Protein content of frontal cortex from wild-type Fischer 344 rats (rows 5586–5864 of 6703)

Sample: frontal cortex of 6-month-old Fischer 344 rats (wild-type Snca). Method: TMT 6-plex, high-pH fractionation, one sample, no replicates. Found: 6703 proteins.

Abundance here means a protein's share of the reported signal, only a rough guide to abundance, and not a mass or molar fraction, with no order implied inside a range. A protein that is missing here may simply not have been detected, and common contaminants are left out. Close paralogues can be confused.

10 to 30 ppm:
gene_name	accession	protein
Aamdc	D3ZZQ4	Mth938 domain-containing protein
Accs	F1LXH1	1-aminocyclopropane-1-carboxylate synthase-like
Acot8	Q8VHK0	Acyl-coenzyme A thioesterase 8
Acvr1	P80201	Activin receptor type-1
Acvr1c	P70539	Activin receptor type-1C
Adam17	Q9Z1K9	Disintegrin and metalloproteinase domain-containing protein 17
Adck1	D3ZRJ0	AarF domain-containing protein kinase 1
Akr1c19	D3ZEL2	Aldo-keto reductase family 1, member C19
Anapc4	D3ZUB7	Anaphase-promoting complex subunit 4
Ankrd40	B2RYI5	Ankyrin repeat domain 40
Ankrd49	B1WC29	Ankrd49 protein
Ap5z1	A0A0G2JYJ5	Adaptor related protein complex 5 subunit zeta 1
Arhgef28	P0C6P5	Rho guanine nucleotide exchange factor 28
Arhgef4	D3ZKB4	Rho guanine nucleotide exchange factor 4
Atg101	Q6AY69	Autophagy-related protein 101
B4galt7	Q4FZU7	Beta-1,4-galactosyltransferase
Bmp2k	F1M7M4	BMP-2 inducible kinase
Bod1	Q6AYJ2	Biorientation of chromosomes in cell division protein 1
Bola1	Q06C60	BolA-like protein 1
C1qb	P31721	Complement C1q subcomponent subunit B
C2cd2	A0A0G2JU40	C2 calcium-dependent domain containing 2
C5	P08650	Complement C5
Cacna1i	Q9Z0Y8	Voltage-dependent T-type calcium channel subunit alpha-1I
Car10	M0R8A5	Carbonic anhydrase-related protein 10
Carmil3	Q5XHY1	Capping protein, Arp2/3 and myosin-I linker protein 3
Cbarp	F1MAS1	CACN subunit beta associated regulatory protein
Ccdc115	B2GV96	Vacuolar ATPase assembly protein VMA22
Ccdc85a	A0A0G2KAJ5	Coiled-coil domain containing 85A
Ccdc90b	Q4V897	Coiled-coil domain-containing protein 90B, mitochondrial
Cck	P01355	Cholecystokinin
Cd38	Q64244	ADP-ribosyl cyclase/cyclic ADP-ribose hydrolase 1
Cdkal1	K9N0M9	tRNA-t(6)A37 methylthiotransferase
Celf4	F1M6I9	
Cgnl1	D4A3V5	Cingulin-like 1
Chd3	F1LPP8	Chromodomain helicase DNA binding protein 3
Chmp6	D3ZDR2	Charged multivesicular body protein 6
Chrnb2	P12390	Neuronal acetylcholine receptor subunit beta-2
Cic	D4A853	Protein capicua homolog
Clcc1	Q9WU61	Chloride channel CLIC-like protein 1
Clcn2	P35525	Chloride channel protein 2
Cldn5	Q9JKD6	Claudin-5
Clip4	Q66HD5	CAP-Gly domain-containing linker protein 4
Clmp	Q8K1G0	CXADR-like membrane protein
Cmc2	D4A471	COX assembly mitochondrial protein
Cmtm4	D4A110	CKLF-like MARVEL transmembrane domain containing 4
Cntnap5a	Q0V8T6	Contactin-associated protein like 5-1
Col6a1	D3ZUL3	Collagen alpha-1(VI) chain
Ctnnal1	D4A739	Alpha-catulin
Ctsk	O35186	Cathepsin K
Custos	Q5I034	Protein CUSTOS
Cyhr1	A0A0G2K183	Cysteine and histidine-rich protein 1
Cyp4f4/Cyp4f3/Cyp4f6	P51869	Cytochrome P450 4F4
Cystm1	D3ZR95	Cysteine-rich and transmembrane domain-containing protein 1
Dcaf11	Q5M9G8	DDB1- and CUL4-associated factor 11
Dcp1a	D4AE80	5'-(N(7)-methylguanosine 5'-triphospho)-[mRNA] hydrolase
Dffa	Q9JLT3	Caspase-activated deoxyribonuclease inhibitor short form
Dhrs11	Q5M7U4	Dehydrogenase/reductase SDR family member 11
Dido1	D3ZWL9	Death-inducer obliterator 1
Dlg5	D4A3K3	Disks large homolog 5
Dnajc30	B2RYV0	
Dner	A0A1W2Q656	Delta and Notch-like epidermal growth factor-related receptor
Dph6	Q5M9F5	Diphthine--ammonia ligase
Dusp23	D3ZRL3	Dual specificity protein phosphatase 23
Dysf	D4A6X1	Dysferlin
Elapor2	F1M4B6	Endosome-lysosome associated apoptosis and autophagy regulator family member 2
Ep400	D3ZQ89	E1A-binding protein p400
Exosc5	F1LSX7	Exosome component 5
Extl2	B1WC59	Exostosin-like 2
F1LU03	F1LU03	Glyceraldehyde-3-phosphate dehydrogenase
F1M8P6	F1M8P6	
Fam124a	F1M0D2	Family with sequence similarity 124 member A
Fam163b	D3Z988	Family with sequence similarity 163, member B
Far1	Q66H50	Fatty acyl-CoA reductase 1
Fastk	Q5XIG7	Fas-activated serine/threonine kinase
Fbln2	G3V6X1	Fibulin-2
Fem1b	P0C6P7	Protein fem-1 homolog B
Fez1	P97577	Fasciculation and elongation protein zeta-1
Fgd4	O88387	FYVE, RhoGEF and PH domain-containing protein 4
Fgf1	P61149	Fibroblast growth factor 1
Fgfr3	Q9JHX9	Fibroblast growth factor receptor
Fkbp9	Q66H94	Peptidyl-prolyl cis-trans isomerase FKBP9
Fkrp	Q4KLJ4	Ribitol-5-phosphate transferase
Fpgt	E9PSM4	Fucose-1-phosphate guanylyltransferase
Fras1	F1M3H3	Fraser extracellular matrix complex subunit 1
Frmd4a	A0A0G2K2R0	FERM domain containing 4A
Fstl4	D3ZJ81	Follistatin-like 4
Fyb1	D3ZIE4	FYN-binding protein 1
Galns	Q32KJ6	N-acetylgalactosamine-6-sulfatase
Galnt1	Q10473	Polypeptide N-acetylgalactosaminyltransferase 1
Galnt14	Q6AYA4	Polypeptide N-acetylgalactosaminyltransferase
Galnt9	D3ZQA1	Polypeptide N-acetylgalactosaminyltransferase
Gan	D3ZRI9	Gigaxonin
Gcat	Q562C3	2-amino-3-ketobutyrate coenzyme A ligase, mitochondrial
Get1	Q6P6S5	Guided entry of tail-anchored proteins factor 1
Gfod1	D3ZR63	
Gid8	Q6YDN8	
Gna12	Q63210	Guanine nucleotide-binding protein subunit alpha-12
Gosr2	O35165	Golgi SNAP receptor complex member 2
Gprin2	D3ZH78	G protein regulated inducer of neurite outgrowth 2
Gpx7	D3ZQI1	Glutathione peroxidase
Gramd1a	Q3KR56	Protein Aster-A
Gtdc1	Q53E76	tRNA-queuosine alpha-mannosyltransferase
Gtf3c4	D3ZD80	General transcription factor IIIC subunit 4
H1f10	D3ZIX4	H1.10 linker histone
H6pd	D4A7D7	GDH/6PGL endoplasmic bifunctional protein
Hcn3	Q9JKA8	Potassium/sodium hyperpolarization-activated cyclic nucleotide-gated channel 3
Hcn4	Q9JKA7	Potassium/sodium hyperpolarization-activated cyclic nucleotide-gated channel 4
Heatr1	D3ZL86	HEAT repeat-containing protein 1
Hectd2	A0A0G2JYF3	HECT-type E3 ubiquitin transferase
Heg1	F1M9I4	Heart development protein with EGF-like domains 1
Hhatl	D4A9P9	Hedgehog acyltransferase-like
Hif1an	B0BNG5	Hypoxia inducible factor 1 subunit alpha inhibitor
Hikeshi	Q5M808	Protein Hikeshi
Hmg20a	D3Z937	High mobility group protein 20A
Hoga1	D4A2K1	4-hydroxy-2-oxoglutarate aldolase, mitochondrial
Homer3	Q9Z2X5	Homer protein homolog 3
Hscb	D3ZME7	Iron-sulfur cluster co-chaperone protein HscB
Ilkap	Q9Z1Z6	Integrin-linked kinase-associated serine/threonine phosphatase 2C
Irgm	Q6AYC2	Immunity-related GTPase family M protein
Irs2	F1MAL5	Insulin receptor substrate 2
Itgb3	Q8R2H2	Integrin beta-3
Itm2c	Q5PQL7	Integral membrane protein 2C
Kank4	D4A6X3	KN motif and ankyrin repeat domains 4
Kcnd1	D3ZYK3	A-type voltage-gated potassium channel KCND1
Kcnd3	Q62897	A-type voltage-gated potassium channel KCND3
Kcnh5	Q9EPI9	Voltage-gated delayed rectifier potassium channel KCNH5
Kif5a	A0A0G2K0Q2	Kinesin-like protein
Klc4	Q5PQM2	Kinesin light chain 4
Klhl11	D3ZPJ1	Kelch-like protein 11
Klhl14	D3ZYQ7	Kelch-like protein 14
Klhl3	F1LZ52	Kelch-like protein 3
Klhl7	Q5XHZ6	Kelch-like protein 7
Kxd1	Q5M853	KxDL motif-containing protein 1
Lgals3	P08699	Galectin-3
Lrfn3	B0BNK7	Leucine-rich repeat and fibronectin type-III domain-containing protein 3
Lsg1	Q5BJT6	Large subunit GTPase 1 homolog
Luc7l3	D3ZFB2	Luc7-like protein
Maneal	F1M1G2	Mannosidase, endo-alpha-like
Map1	P01048	T-kininogen 1
Mapk4	G3V9J9	Mitogen-activated protein kinase 4
Mapk8ip1	Q9R237	C-Jun-amino-terminal kinase-interacting protein 1
Mettl17	D3Z930	Ribosome assembly protein METTL17, mitochondrial
Mocs3	D4A8L5	Adenylyltransferase and sulfurtransferase MOCS3
Mospd1	Q5RJS6	Motile sperm domain-containing protein 1
Mrfap1	Q7TP34	Alpha-mannosidase
Mx3/Mx2/Mx1	P18590	Interferon-induced GTP-binding protein Mx3
Mylk2	P20689	Myosin light chain kinase 2, skeletal/cardiac muscle
Naglu	D3ZZL3	Alpha-N-acetylglucosaminidase
Ndufaf5	B2GV71	Arginine-hydroxylase NDUFAF5, mitochondrial
Nf2	Q63648	Merlin
Nipal3	D3ZZI0	NIPA-like domain containing 3
Nle1	B2GV82	Notchless protein homolog 1
Nmrk1	Q6AY91	Nicotinamide riboside kinase 1
Nop16	Q1RP77	Nucleolar protein 16
Nop2	D4ACW1	Nucleolar protein 1
Nos1ap	O54960	Carboxyl-terminal PDZ ligand of neuronal nitric oxide synthase protein
Nudt19	Q6AYD9	Acyl-coenzyme A diphosphatase NUDT19
Olig1	Q9WUQ3	Oligodendrocyte transcription factor 1
Opalin	Q56A26	Opalin
Otud7a	D4ABZ4	ubiquitinyl hydrolase 1
Parp4	A0A096MJR6	
Pbrm1	D3ZT52	Polybromo 1
Pdia5	Q5I0H9	Protein disulfide-isomerase A5
Phf3	D3ZKI5	PHD finger protein 3
Phlda3	Q5PQT7	Pleckstrin homology-like domain family A member 3
Phospho1	G3V6P4	Phosphoethanolamine/phosphocholine phosphatase 1
Phospho2	Q66HC4	Pyridoxal phosphate phosphatase PHOSPHO2
Pkml1	M0RD14	Pyruvate kinase
Plcb3	Q99JE6	1-phosphatidylinositol 4,5-bisphosphate phosphodiesterase beta-3
Plppr2	Q6W5G4	Phospholipid phosphatase-related protein type 2
Pmch	P14200	Pro-MCH
Pnck	O70150	Calcium/calmodulin-dependent protein kinase type 1B
Polr2c	Q5EB90	DNA-directed RNA polymerase II subunit RPB3
Pon1	P55159	Serum paraoxonase/arylesterase 1
Ppig	O55035	Peptidyl-prolyl cis-trans isomerase G
Ppp1r1a	P19103	Protein phosphatase 1 regulatory subunit 1A
Ppp1r8	B1WC70	
Prickle1	Q71QF9	Prickle-like protein 1
Prkab1	P80386	5'-AMP-activated protein kinase subunit beta-1
Prkn	Q9JK66	E3 ubiquitin-protein ligase parkin
Ptp4a3	B0K032	Protein tyrosine phosphatase type IVA 3
Ptprc	P04157	Receptor-type tyrosine-protein phosphatase C
Ptpru	A0A0G2K3H0	Protein-tyrosine-phosphatase
Pycard	G3V8L1	PYD and CARD domain containing
Rab37	D4A0G7	small monomeric GTPase
Raf1	P11345	RAF proto-oncogene serine/threonine-protein kinase
Ranbp10	D3Z7Z5	RAN binding protein 10
Rarres2	Q5BK77	Retinoic acid receptor responder protein 2
Recql	Q6AYJ1	ATP-dependent DNA helicase Q1
Retreg3	B2GV94	Fam134c protein
Rgs10	P49806	Regulator of G-protein signaling 10
Rnf13	Q66HG0	E3 ubiquitin-protein ligase RNF13
Rnf149	D3ZI66	Ring finger protein 149
Rnf216	D3ZU60	Ring finger protein 216
Rnf41	G3V930	E3 ubiquitin-protein ligase NRDP1
Rpp25l	B0BMX6	
Rprd2	A0A0G2JTD1	Regulation of nuclear pre-mRNA domain containing 2
Rps29	P62275	Small ribosomal subunit protein uS14
Rragd	B2RZ38	Ras-related GTP-binding protein
Rrp12	M0R3M8	Ribosomal RNA processing 12
S100a8	P50115	Protein S100-A8
Samd12	A0A096MJ65	Sterile alpha motif domain containing 12
Samd4a	B5DF21	Protein Smaug homolog 1
Selenot	Q1H5H1	Thioredoxin reductase-like selenoprotein T
Sfxn4	D3ZZX9	Sideroflexin 4
Sgk3	Q8R4V0	Serine/threonine-protein kinase Sgk3
Sh2d3c	A0A0G2JYH7	SH2 domain containing 3C
Sharpin	Q9EQL9	Sharpin
Shisa6	D4A4M0	Shisa family member 6
Sidt2	D3ZEH5	SID1 transmembrane family member 2
Slc29a1	O54698	Equilibrative nucleoside transporter 1
Slc35g2	Q5M7A3	Solute carrier family 35 member G2
Slc38a9	Q3B8Q3	Neutral amino acid transporter 9
Slc4a2	P23347	Anion exchange protein 2
Slc8a3	P70549	Sodium/calcium exchanger 3
Smarcad1	D3Z9Z9	SWI/SNF-related matrix-associated actin-dependent regulator of chromatin subfamily A containing DEAD/H box 1
Smim26	D4ABV0	Small integral membrane protein 26
Sncg	Q63544	Gamma-synuclein
Snx11	D4A3W4	Sorting nexin 11
Snx8	D3ZUJ9	Sorting nexin-8
Sparc	P16975	SPARC
Stx17	Q9Z158	Syntaxin-17
Surf1	Q9QXU2	Surfeit locus protein 1
Svil	D3ZEZ9	Supervillin
Sympk	F1LSH0	Symplekin
Syt4	P50232	Synaptotagmin-4
Tango2	D3ZY86	Transport and golgi organization 2 homolog
Tbc1d32	D4A050	Protein broad-minded
Tesk1	Q63572	Dual specificity testis-specific protein kinase 1
Tex264	Q5XIF0	
Tgfbi	D4A8G5	Transforming growth factor-beta-induced protein ig-h3
Tgs1	P85107	Trimethylguanosine synthase
Thoc6	Q6AY87	THO complex subunit 6 homolog
Tia1	Q5PQR7	Cytotoxic granule associated RNA binding protein TIA1
Timm17a	O35092	Mitochondrial import inner membrane translocase subunit Tim17-A
Tinagl1	Q9EQT5	Tubulointerstitial nephritis antigen-like
Tmeff1	Q9QYV1	Tomoregulin-1
Tmem109	Q6AYQ4	Voltage-gated monoatomic cation channel TMEM109
Tmem143	A0A0G2K513	Transmembrane protein 143
Tmem160	D3ZZU4	
Tmub1	Q53AQ4	Transmembrane and ubiquitin-like domain-containing protein 1
Tnks	D3Z8Q6	Poly [ADP-ribose] polymerase
Tomm22	Q75Q41	Mitochondrial import receptor subunit TOM22 homolog
Tor1aip1	Q5PQX1	Torsin-1A-interacting protein 1
Trak2	Q8R2H7	Trafficking kinesin-binding protein 2
Trim35	Q5RKG6	E3 ubiquitin-protein ligase TRIM35
Tsc22d1	P62501	TSC22 domain family protein 1
Tsr1	D3ZEM8	Pre-rRNA-processing protein TSR1 homolog
Ttc17	B5DEL3	Tetratricopeptide repeat protein 17
Ttyh2	D4A4P8	Protein tweety homolog
Txndc16	D3ZQK4	Thioredoxin domain containing 16
Tyw1	B5DF48	
Ubqln4	D4A3P1	Ubiquilin-4
Ubr7	Q642A8	Putative E3 ubiquitin-protein ligase UBR7
Ugt1a7	Q64633	UDP-glucuronosyltransferase 1A7
Unc5a	O08721	Netrin receptor UNC5A
Vangl2	P84889	Vang-like protein 2
Vasp	F7EWC1	Vasodilator-stimulated phosphoprotein
Vwa5b2	D4A7U5	von Willebrand factor A domain containing 5B2
Washc3	D3ZKX1	WASH complex subunit 3
Ythdc1	Q9QY02	YTH domain-containing protein 1
Zc3hav1	Q8K3Y6	Zinc finger CCCH-type antiviral protein 1
Zdhhc20	A0JPI6	Palmitoyltransferase
Zfyve27	Q6P7B7	Protrudin
Znfx1	F1LMA9	NFX1-type zinc finger-containing protein 1

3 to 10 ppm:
gene	accession	protein
Abhd13	D4A1B6	Protein ABHD13
Ankrd50	F1LWB9	Ankyrin repeat domain containing 50
Atp11b	A0A0G2K3P7	Phospholipid-transporting ATPase
Cox18	D4A568	Cytochrome c oxidase assembly factor COX18
Doc2b	P70610	Double C2-like domain-containing protein beta
Dyrk2	F1LYY7	Dual specificity tyrosine-phosphorylation-regulated kinase 2
Faf1	Q924K2	FAS-associated factor 1
Hhipl1	D4A9N1	Soluble scavenger receptor cysteine-rich domain-containing protein SSC5D
Luc7l2	B2RYP6	RNA-binding protein Luc7-like
Magee1	A1A5P9	Melanoma-associated antigen E1
Pomt1	Q99PR0	Protein O-mannosyl-transferase 1
Rc3h2	A0A0G2K9L3	RING-type E3 ubiquitin transferase
Sema5b	D4AEM7	
Tapbpl	D4A6L1	